**Caenorhabditis elegans glrx-22 (Glutaredoxin domain-containing protein)**

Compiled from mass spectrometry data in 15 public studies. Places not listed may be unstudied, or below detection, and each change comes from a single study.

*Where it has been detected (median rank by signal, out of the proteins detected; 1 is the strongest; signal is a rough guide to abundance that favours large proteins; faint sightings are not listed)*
young adult	#1200 of 4900 (1 study)
whole body	#1900 of 5100 (4 studies, 1700 to 2500)
whole animal	#2200 of 5000 (3 studies, 2000 to 3300)
intestine	#1400 of 2100 (1 study)
whole organism	#2000 of 3800 (5 studies, 900 to 2100)
dauer larva	#1800 of 3100 (1 study)
larva	#2200 of 3300 (1 study)

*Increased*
daf-2(e1370) vs wild type, both at day 15 of adulthood, in whole adult C. elegans worms: 2.2× (n=4)

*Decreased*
vhl-1(ok161) mutant vs wild type, in young adult Caenorhabditis elegans worms: 1.7× (n=3)

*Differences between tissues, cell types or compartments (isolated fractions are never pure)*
gonad vs intestine, single-worm tissue, in Caenorhabditis elegans: 2.9× lower (n=6)
gonad vs intestine, tissue pooled from five worms, in Caenorhabditis elegans: 3.6× lower (n=4)
gonad vs intestine, in Caenorhabditis elegans: 3.1× lower (n=3)